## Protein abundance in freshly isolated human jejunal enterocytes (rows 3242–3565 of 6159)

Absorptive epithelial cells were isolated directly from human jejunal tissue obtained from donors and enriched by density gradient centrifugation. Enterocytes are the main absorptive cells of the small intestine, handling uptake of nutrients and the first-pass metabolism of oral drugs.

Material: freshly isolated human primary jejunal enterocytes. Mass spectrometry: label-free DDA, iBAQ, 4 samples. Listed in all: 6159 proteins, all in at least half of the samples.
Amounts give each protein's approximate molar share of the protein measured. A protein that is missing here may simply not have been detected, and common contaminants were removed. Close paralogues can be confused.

| gene | description | abundance (ppm) |
| --- | --- | --- |
| MTARC1 | Mitochondrial amidoxime-reducing component 1 | 9.6 |
| CPSF4 | Cleavage and polyadenylation specificity factor subunit 4 | 9.6 |
| FAM210A | Protein FAM210A | 9.6 |
| TRAPPC12 | Trafficking protein particle complex subunit 12 | 9.6 |
| CUL2 | Cullin-2 | 9.5 |
| NEK7 | Serine/threonine-protein kinase Nek7 | 9.5 |
| TMEM164 | Transmembrane protein 164 | 9.5 |
| ITPR3 | Inositol 1,4,5-trisphosphate-gated calcium channel ITPR3 | 9.5 |
| STX6 | Syntaxin-6 | 9.5 |
| GATA6 | Transcription factor GATA-6 | 9.4 |
| Rab35 | Ras-related protein Rab-35 | 9.4 |
| CPVL | Probable serine carboxypeptidase CPVL | 9.4 |
| PLPP2 | Phospholipid phosphatase 2 | 9.4 |
| SUOX | Sulfite oxidase, mitochondrial | 9.4 |
| BAIAP2L1 | BAR/IMD domain-containing adapter protein 2-like 1 | 9.4 |
| CFAP20 | Cilia- and flagella-associated protein 20 | 9.4 |
| LARS2 | Leucine--tRNA ligase, mitochondrial | 9.4 |
| SLC30A5 | Proton-coupled zinc antiporter SLC30A5 | 9.4 |
| EXOSC4 | Exosome complex component RRP41 | 9.4 |
| PTK2B | Protein-tyrosine kinase 2-beta | 9.4 |
| SLC20A2 | Sodium-dependent phosphate transporter 2 | 9.4 |
| OARD1 | ADP-ribose glycohydrolase OARD1 | 9.4 |
| HERC4 | Probable E3 ubiquitin-protein ligase HERC4 | 9.4 |
| NUP54 | Nucleoporin p54 | 9.4 |
| BPGM | Bisphosphoglycerate mutase | 9.3 |
| MAPRE2 | Microtubule-associated protein RP/EB family member 2 | 9.3 |
| Srsf5 | Serine/arginine-rich splicing factor 5 | 9.3 |
| UBAC1 | Ubiquitin-associated domain-containing protein 1 | 9.3 |
| ASPH | Aspartyl/asparaginyl beta-hydroxylase | 9.3 |
| PAWR | PRKC apoptosis WT1 regulator protein | 9.3 |
| SNX7 | Sorting nexin-7 | 9.3 |
| ZW10 | Centromere/kinetochore protein zw10 homolog | 9.3 |
| PLXNB2 | Plexin-B2 | 9.3 |
| COG3 | Conserved oligomeric Golgi complex subunit 3 | 9.3 |
| RBFA | Putative ribosome-binding factor A, mitochondrial | 9.3 |
| REG3A | Regenerating islet-derived protein 3-alpha | 9.3 |
| CEACAM1 | Cell adhesion molecule CEACAM1 | 9.3 |
| CRYBG1 | Beta/gamma crystallin domain-containing protein 1 | 9.2 |
| MRPS24 | Small ribosomal subunit protein uS3m | 9.2 |
| C4orf33 | UPF0462 protein C4orf33 | 9.2 |
| RMND1 | Required for meiotic nuclear division protein 1 homolog | 9.2 |
| PIPOX | Peroxisomal sarcosine oxidase | 9.2 |
| ALG1 | Chitobiosyldiphosphodolichol beta-mannosyltransferase | 9.2 |
| ARL2BP | ADP-ribosylation factor-like protein 2-binding protein | 9.2 |
| Zranb2 | Zinc finger Ran-binding domain-containing protein 2 | 9.2 |
| TRAPPC13 | Trafficking protein particle complex subunit 13 | 9.2 |
| BLMH | Bleomycin hydrolase | 9.2 |
| TMEM51 | Transmembrane protein 51 | 9.2 |
| POLR2E | DNA-directed RNA polymerases I, II, and III subunit RPABC1 | 9.1 |
| B3GAT3 | Galactosylgalactosylxylosylprotein 3-beta-glucuronosyltransferase 3 | 9.1 |
| MAP2K6 | Dual specificity mitogen-activated protein kinase kinase 6 | 9.1 |
| Fam50a | Protein FAM50A | 9.1 |
| DNAJC7 | DnaJ homolog subfamily C member 7 | 9.1 |
| NRM | Nurim | 9.1 |
| DCAF8 | DDB1- and CUL4-associated factor 8 | 9.1 |
| IGSF8 | Immunoglobulin superfamily member 8 | 9.1 |
| TMPRSS15 | Enteropeptidase | 9.1 |
| ATG16L1 | Autophagy-related protein 16-1 | 9.1 |
| ASPSCR1 | Tether containing UBX domain for GLUT4 | 9.1 |
| ARHGEF7 | Rho guanine nucleotide exchange factor 7 | 9.1 |
| GNAQ | Guanine nucleotide-binding protein G(q) subunit alpha | 9.1 |
| AP1S3 | AP-1 complex subunit sigma-3 | 9.1 |
| FKBP8 | Peptidyl-prolyl cis-trans isomerase FKBP8 | 9.1 |
| MFAP1 | Microfibrillar-associated protein 1 | 9.1 |
| STX8 | Syntaxin-8 | 9 |
| TMEM245 | Transmembrane protein 245 | 9 |
| EIF2B4 | Translation initiation factor eIF2B subunit delta | 9 |
| RBM12 | RNA-binding protein 12 | 9 |
| SLC33A1 | Acetyl-coenzyme A transporter 1 | 9 |
| OPTN | Optineurin | 9 |
| NUDT14 | Uridine diphosphate glucose pyrophosphatase NUDT14 | 9 |
| RTN4IP1 | NAD(P)H oxidoreductase RTN4IP1, mitochondrial | 9 |
| CCDC127 | Coiled-coil domain-containing protein 127 | 9 |
| ARHGAP18 | Rho GTPase-activating protein 18 | 9 |
| CREB1 | Cyclic AMP-responsive element-binding protein 1 | 8.9 |
| SMAD4 | Mothers against decapentaplegic homolog 4 | 8.9 |
| ASPA | Aspartoacylase | 8.9 |
| TBL1XR1 | F-box-like/WD repeat-containing protein TBL1XR1 | 8.9 |
| MARS2 | Methionine--tRNA ligase, mitochondrial | 8.9 |
| COMMD2 | COMM domain-containing protein 2 | 8.9 |
| MB21D2 | Nucleotidyltransferase MB21D2 | 8.9 |
| RABEP2 | Rab GTPase-binding effector protein 2 | 8.9 |
| PPP1R12C | Protein phosphatase 1 regulatory subunit 12C | 8.9 |
| MRPL52 | Large ribosomal subunit protein mL52 | 8.9 |
| ETFRF1 | Electron transfer flavoprotein regulatory factor 1 | 8.8 |
| PLRG1 | Pleiotropic regulator 1 | 8.8 |
| OAS3 | 2'-5'-oligoadenylate synthase 3 | 8.8 |
| CIAO2B | Cytosolic iron-sulfur assembly component 2B | 8.8 |
| NUP210 | Nuclear pore membrane glycoprotein 210 | 8.8 |
| RNF114 | E3 ubiquitin-protein ligase RNF114 | 8.8 |
| AKTIP | AKT-interacting protein | 8.8 |
| CSTF2T | Cleavage stimulation factor subunit 2 tau variant | 8.8 |
| METAP1 | Methionine aminopeptidase 1 | 8.8 |
| TOP2B | DNA topoisomerase 2-beta | 8.8 |
| TMEM106B | Transmembrane protein 106B | 8.7 |
| SLC16A3 | Monocarboxylate transporter 4 | 8.7 |
| TMEM208 | Transmembrane protein 208 | 8.7 |
| CEPT1 | Choline/ethanolaminephosphotransferase 1 | 8.7 |
| NFKB1 | Nuclear factor NF-kappa-B p105 subunit | 8.7 |
| TIMM21 | Mitochondrial import inner membrane translocase subunit Tim21 | 8.7 |
| CNNM3 | Metal transporter CNNM3 | 8.7 |
| TTC22 | Tetratricopeptide repeat protein 22 | 8.7 |
| SLC17A5 | Sialin | 8.7 |
| Fbll1 | RNA 2'-O-methyltransferase FBLL1 | 8.6 |
| EFR3A | Protein EFR3 homolog A | 8.6 |
| PHYH | Phytanoyl-CoA dioxygenase, peroxisomal | 8.6 |
| NMRK1 | Nicotinamide riboside kinase 1 | 8.6 |
| ACSM3 | Acyl-coenzyme A synthetase ACSM3, mitochondrial | 8.6 |
| REXO2 | Oligoribonuclease, mitochondrial | 8.6 |
| TMX4 | Thioredoxin-related transmembrane protein 4 | 8.5 |
| HARS2 | Histidine--tRNA ligase, mitochondrial | 8.5 |
| SEC11C | Signal peptidase complex catalytic subunit SEC11C | 8.5 |
| PTDSS1 | Phosphatidylserine synthase 1 | 8.5 |
| MAPKAPK2 | MAP kinase-activated protein kinase 2 | 8.5 |
| VAMP7 | Vesicle-associated membrane protein 7 | 8.5 |
| MALSU1 | Mitochondrial assembly of ribosomal large subunit protein 1 | 8.5 |
| PTPN11 | Tyrosine-protein phosphatase non-receptor type 11 | 8.5 |
| ZBTB8OS | Protein archease | 8.5 |
| TRIM56 | E3 ubiquitin-protein ligase TRIM56 | 8.5 |
| SMARCA5 | SWI/SNF-related matrix-associated actin-dependent regulator of chromatin subfamily A member 5 | 8.4 |
| ABCC2 | ATP-binding cassette sub-family C member 2 | 8.4 |
| CNOT1 | CCR4-NOT transcription complex subunit 1 | 8.4 |
| TRIM26 | Tripartite motif-containing protein 26 | 8.4 |
| GGA1 | ADP-ribosylation factor-binding protein GGA1 | 8.4 |
| HK1 | Hexokinase-1 | 8.4 |
| COL18A1 | Collagen alpha-1(XVIII) chain | 8.4 |
| CNBP | CCHC-type zinc finger nucleic acid binding protein | 8.4 |
| Rragc/Rragd | Ras-related GTP-binding protein C | 8.3 |
| ARFRP1 | ADP-ribosylation factor-related protein 1 | 8.3 |
| EIPR1 | EARP and GARP complex-interacting protein 1 | 8.3 |
| MOB2 | MOB kinase activator 2 | 8.3 |
| GLG1 | Golgi apparatus protein 1 | 8.3 |
| SLK | STE20-like serine/threonine-protein kinase | 8.3 |
| ESRP1 | Epithelial splicing regulatory protein 1 | 8.3 |
| ISYNA1 | Inositol-3-phosphate synthase 1 | 8.3 |
| TVP23B/TVP23C | Golgi apparatus membrane protein TVP23 homolog B | 8.3 |
| MUC3A/MUC3B | Mucin-3A | 8.3 |
| GNG5 | Guanine nucleotide-binding protein G(I)/G(S)/G(O) subunit gamma-5 | 8.3 |
| FAM107B | Protein FAM107B | 8.3 |
| IRF6 | Interferon regulatory factor 6 | 8.3 |
| CNOT7 | CCR4-NOT transcription complex subunit 7 | 8.3 |
| SEL1L | Protein sel-1 homolog 1 | 8.3 |
| CELF1 | CUGBP Elav-like family member 1 | 8.2 |
| NCOA5 | Nuclear receptor coactivator 5 | 8.2 |
| CLUH | Clustered mitochondria protein homolog | 8.2 |
| STAM | Signal transducing adapter molecule 1 | 8.2 |
| KYAT3 | Kynurenine--oxoglutarate transaminase 3 | 8.2 |
| NUP58 | Nucleoporin p58/p45 | 8.2 |
| SLC35B3 | Adenosine 3'-phospho 5'-phosphosulfate transporter 2 | 8.2 |
| SLC35F6 | Solute carrier family 35 member F6 | 8.2 |
| EIF2B2 | Translation initiation factor eIF2B subunit beta | 8.2 |
| ITPK1 | Inositol-tetrakisphosphate 1-kinase | 8.2 |
| Isca1 | Iron-sulfur cluster assembly 1 homolog, mitochondrial | 8.2 |
| PPP4R1 | Serine/threonine-protein phosphatase 4 regulatory subunit 1 | 8.2 |
| PSIP1 | PC4 and SFRS1-interacting protein | 8.1 |
| BLOC1S2 | Biogenesis of lysosome-related organelles complex 1 subunit 2 | 8.1 |
| UGT1A3 | UDP-glucuronosyltransferase 1A3 | 8.1 |
| SLAIN2 | SLAIN motif-containing protein 2 | 8.1 |
| SH2D3A | SH2 domain-containing protein 3A | 8.1 |
| EIF2B3 | Translation initiation factor eIF2B subunit gamma | 8.1 |
| HID1 | Protein HID1 | 8.1 |
| CERT1 | Ceramide transfer protein | 8 |
| MOB3B | MOB kinase activator 3B | 8 |
| C6orf132 | Uncharacterized protein C6orf132 | 8 |
| Smad2 | Mothers against decapentaplegic homolog 2 | 8 |
| COPG2 | Coatomer subunit gamma-2 | 8 |
| VPS26C | Vacuolar protein sorting-associated protein 26C | 8 |
| TMEM165 | Putative divalent cation/proton antiporter TMEM165 | 8 |
| PFKM | ATP-dependent 6-phosphofructokinase, muscle type | 8 |
| LRRC40 | Leucine-rich repeat-containing protein 40 | 8 |
| NDUFAF7 | Protein arginine methyltransferase NDUFAF7, mitochondrial | 8 |
| PAK4 | Serine/threonine-protein kinase PAK 4 | 8 |
| IFT27 | Intraflagellar transport protein 27 homolog | 8 |
| Smndc1 | Survival of motor neuron-related-splicing factor 30 | 8 |
| FAM83F | Protein FAM83F | 8 |
| Ormdl3 | ORM1-like protein 3 | 8 |
| DNAJC13 | DnaJ homolog subfamily C member 13 | 8 |
| SNW1 | SNW domain-containing protein 1 | 8 |
| ARHGAP27 | Rho GTPase-activating protein 27 | 8 |
| Eif1ax/Eif1a | Eukaryotic translation initiation factor 1A, X-chromosomal | 7.9 |
| NR2C2AP | Nuclear receptor 2C2-associated protein | 7.9 |
| CGGBP1 | CGG triplet repeat-binding protein 1 | 7.9 |
| CYP1A1 | Cytochrome P450 1A1 | 7.9 |
| WASHC3 | WASH complex subunit 3 | 7.9 |
| SRRM1 | Serine/arginine repetitive matrix protein 1 | 7.9 |
| FBXO22 | F-box only protein 22 | 7.9 |
| CUL5 | Cullin-5 | 7.9 |
| AGPAT5 | 1-acyl-sn-glycerol-3-phosphate acyltransferase epsilon | 7.9 |
| NAP1L1 | Nucleosome assembly protein 1-like 1 | 7.9 |
| SSU72 | RNA polymerase II subunit A C-terminal domain phosphatase SSU72 | 7.9 |
| IFT20 | Intraflagellar transport protein 20 homolog | 7.9 |
| TRADD | Tumor necrosis factor receptor type 1-associated DEATH domain protein | 7.8 |
| UBAP2L | Ubiquitin-associated protein 2-like | 7.8 |
| ODR4 | Protein odr-4 homolog | 7.8 |
| NELFCD | Negative elongation factor C/D | 7.8 |
| PAF1 | RNA polymerase II-associated factor 1 homolog | 7.8 |
| MRPL54 | Large ribosomal subunit protein mL54 | 7.8 |
| TIMM17A | Mitochondrial import inner membrane translocase subunit Tim17-A | 7.8 |
| RMC1 | Regulator of MON1-CCZ1 complex | 7.8 |
| NQO2 | Ribosyldihydronicotinamide dehydrogenase [quinone] | 7.8 |
| MVB12A | Multivesicular body subunit 12A | 7.8 |
| RABGGTB | Geranylgeranyl transferase type-2 subunit beta | 7.8 |
| LCMT1 | Leucine carboxyl methyltransferase 1 | 7.8 |
| SCRN3 | Secernin-3 | 7.8 |
| TMEM68 | DGAT1/2-independent enzyme synthesizing storage lipids | 7.8 |
| ABTB2 | Ankyrin repeat and BTB/POZ domain-containing protein 2 | 7.8 |
| HPS6 | BLOC-2 complex member HPS6 | 7.8 |
| ATG9A | Autophagy-related protein 9A | 7.8 |
| FLYWCH2 | FLYWCH family member 2 | 7.8 |
| HIRA | Protein HIRA | 7.8 |
| CTSL | Procathepsin L | 7.7 |
| PTK6 | Protein-tyrosine kinase 6 | 7.7 |
| ESYT2 | Extended synaptotagmin-2 | 7.7 |
| RANBP2 | E3 SUMO-protein ligase RanBP2 | 7.7 |
| ROCK2 | Rho-associated protein kinase 2 | 7.7 |
| LPCAT2 | Lysophosphatidylcholine acyltransferase 2 | 7.7 |
| GATC | Glutamyl-tRNA(Gln) amidotransferase subunit C, mitochondrial | 7.7 |
| PPP4R3A | Serine/threonine-protein phosphatase 4 regulatory subunit 3A | 7.7 |
| SKIC2 | Superkiller complex protein 2 | 7.7 |
| SQSTM1 | Sequestosome-1 | 7.7 |
| Nfya | Nuclear transcription factor Y subunit alpha | 7.7 |
| PCDH1 | Protocadherin-1 | 7.7 |
| SAP30BP | SAP30-binding protein | 7.7 |
| ARAF | Serine/threonine-protein kinase A-Raf | 7.7 |
| INPP5K | Inositol polyphosphate 5-phosphatase K | 7.7 |
| TOR1A | Torsin-1A | 7.7 |
| SLC35A2 | UDP-galactose translocator | 7.6 |
| PURB | Transcriptional regulator protein Pur-beta | 7.6 |
| CHERP | Calcium homeostasis endoplasmic reticulum protein | 7.6 |
| ELF1 | ETS-related transcription factor Elf-1 | 7.6 |
| MMS19 | MMS19 nucleotide excision repair protein homolog | 7.6 |
| SCAMP1 | Secretory carrier-associated membrane protein 1 | 7.6 |
| BLOC1S6 | Biogenesis of lysosome-related organelles complex 1 subunit 6 | 7.6 |
| SDCBP | Syntenin-1 | 7.6 |
| MT1H | Metallothionein-1H | 7.6 |
| RFT1 | Man(5)GlcNAc(2)-PP-dolichol translocation protein RFT1 | 7.6 |
| TOR1B | Torsin-1B | 7.6 |
| TBCB | Tubulin-folding cofactor B | 7.6 |
| NEK9 | Serine/threonine-protein kinase Nek9 | 7.6 |
| SLC25A16 | Solute carrier family 25 member 16 | 7.6 |
| DDX18 | ATP-dependent RNA helicase DDX18 | 7.6 |
| USP39 | Ubiquitin carboxyl-terminal hydrolase 39 | 7.5 |
| GBP2 | Guanylate-binding protein 2 | 7.5 |
| RUFY1 | RUN and FYVE domain-containing protein 1 | 7.5 |
| UBE3A | Ubiquitin-protein ligase E3A | 7.5 |
| GATAD2A | Transcriptional repressor p66-alpha | 7.5 |
| MTREX | Exosome RNA helicase MTR4 | 7.5 |
| GPX2 | Glutathione peroxidase 2 | 7.5 |
| SMPDL3A | Cyclic GMP-AMP phosphodiesterase SMPDL3A | 7.5 |
| COMMD3 | COMM domain-containing protein 3 | 7.5 |
| DMAC2 | Distal membrane-arm assembly complex protein 2 | 7.5 |
| ILK | Scaffold protein ILK | 7.5 |
| SUPV3L1 | ATP-dependent RNA helicase SUPV3L1, mitochondrial | 7.5 |
| CPSF3 | Cleavage and polyadenylation specificity factor subunit 3 | 7.5 |
| GRSF1 | G-rich sequence factor 1 | 7.5 |
| RBM22 | Pre-mRNA-splicing factor RBM22 | 7.5 |
| NUP88 | Nuclear pore complex protein Nup88 | 7.5 |
| IL16 | Pro-interleukin-16 | 7.4 |
| NXF1 | Nuclear RNA export factor 1 | 7.4 |
| SLC15A4 | Solute carrier family 15 member 4 | 7.4 |
| NRBP1 | Nuclear receptor-binding protein | 7.4 |
| PTRH1 | Peptidyl-tRNA hydrolase | 7.4 |
| PSMG2 | Proteasome assembly chaperone 2 | 7.4 |
| TRIM21 | E3 ubiquitin-protein ligase TRIM21 | 7.4 |
| TAB1 | TGF-beta-activated kinase 1 and MAP3K7-binding protein 1 | 7.4 |
| C17orf75 | Protein Njmu-R1 | 7.4 |
| GRAP2 | GRB2-related adapter protein 2 | 7.4 |
| DNASE1 | Deoxyribonuclease-1 | 7.4 |
| Pnkd | Probable thioesterase PNKD | 7.4 |
| COLGALT1 | Procollagen galactosyltransferase 1 | 7.4 |
| MRPS15 | Small ribosomal subunit protein uS15m | 7.3 |
| HSCB | Iron-sulfur cluster co-chaperone protein HscB | 7.3 |
| IGF2R | Cation-independent mannose-6-phosphate receptor | 7.3 |
| TRAPPC6B | Trafficking protein particle complex subunit 6B | 7.3 |
| D2HGDH | D-2-hydroxyglutarate dehydrogenase, mitochondrial | 7.3 |
| DDX27 | Probable ATP-dependent RNA helicase DDX27 | 7.3 |
| RNF7 | RING-box protein 2 | 7.3 |
| KCNK1 | Potassium channel subfamily K member 1 | 7.3 |
| RCE1 | CAAX prenyl protease 2 | 7.3 |
| RBP1 | Retinol-binding protein 1 | 7.3 |
| TIPRL | TIP41-like protein | 7.3 |
| PABPC4 | Polyadenylate-binding protein 4 | 7.3 |
| SLC19A1 | Reduced folate transporter | 7.3 |
| METTL26 | Methyltransferase-like 26 | 7.3 |
| PDIA5 | Protein disulfide-isomerase A5 | 7.2 |
| VPS16 | Vacuolar protein sorting-associated protein 16 homolog | 7.2 |
| TATDN1 | Deoxyribonuclease TATDN1 | 7.2 |
| CDC42BPB | Serine/threonine-protein kinase MRCK beta | 7.2 |
| CPSF2 | Cleavage and polyadenylation specificity factor subunit 2 | 7.2 |
| TEX264 | Testis-expressed protein 264 | 7.2 |
| PLEKHA6 | Pleckstrin homology domain-containing family A member 6 | 7.2 |
| PRP4K | Serine/threonine-protein kinase PRP4 homolog | 7.2 |
| GCNT1 | Beta-1,3-galactosyl-O-glycosyl-glycoprotein beta-1,6-N-acetylglucosaminyltransferase | 7.2 |
| RAB27B | Ras-related protein Rab-27B | 7.2 |
| PAAF1 | Proteasomal ATPase-associated factor 1 | 7.2 |
| Polr2k | DNA-directed RNA polymerases I, II, and III subunit RPABC4 | 7.2 |
| BCKDK | Branched-chain alpha-ketoacid dehydrogenase kinase | 7.2 |
| YDJC | Carbohydrate deacetylase | 7.2 |
| LRRFIP2 | Leucine-rich repeat flightless-interacting protein 2 | 7.2 |
| DNAJB2 | DnaJ homolog subfamily B member 2 | 7.1 |
| UBXN6 | UBX domain-containing protein 6 | 7.1 |
| SPAG7 | Sperm-associated antigen 7 | 7.1 |
| PPIE | Peptidyl-prolyl cis-trans isomerase E | 7.1 |
| THG1L | Probable tRNA(His) guanylyltransferase | 7.1 |
| RAVER2 | Ribonucleoprotein PTB-binding 2 | 7.1 |
| NHEJ1 | Non-homologous end-joining factor 1 | 7.1 |
| Fus | RNA-binding protein FUS | 7.1 |
| CASP8 | Caspase-8 | 7.1 |
| TRBC1/TRBC2/TRB | T cell receptor beta constant 1 | 7.1 |
| RBM10 | RNA-binding protein 10 | 7.1 |
| EDEM3 | ER degradation-enhancing alpha-mannosidase-like protein 3 | 7.1 |
| FAM98A | Protein FAM98A | 7.1 |
| Polr2b | DNA-directed RNA polymerase II subunit RPB2 | 7.1 |
| PPAT | Amidophosphoribosyltransferase | 7 |
| SCARB1 | Scavenger receptor class B member 1 | 7 |
| GM2A | Ganglioside GM2 activator | 7 |
| THNSL1 | Threonine synthase-like 1 | 7 |
| EPB41 | Protein 4.1 | 7 |
| SH2B1 | SH2B adapter protein 1 | 7 |
| LARP1 | La-related protein 1 | 7 |
| VTI1A | Vesicle transport through interaction with t-SNAREs homolog 1A | 7 |
| CD3G | T-cell surface glycoprotein CD3 gamma chain | 7 |
| ZC3H14 | Zinc finger CCCH domain-containing protein 14 | 7 |
| DOLK | Dolichol kinase | 7 |